Arabidopsis thaliana At1g20880, RNA-binding (RRM/RBD/RNP motifs) family protein

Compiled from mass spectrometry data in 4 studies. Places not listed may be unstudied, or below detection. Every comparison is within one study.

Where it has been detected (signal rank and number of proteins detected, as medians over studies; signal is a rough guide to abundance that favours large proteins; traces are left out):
• root | rank 1000 of 7100 (2 studies, 940 to 1100)
• seedling | rank 3400 of 6800 (1 study)
• seed | rank 4800 of 7800 (1 study)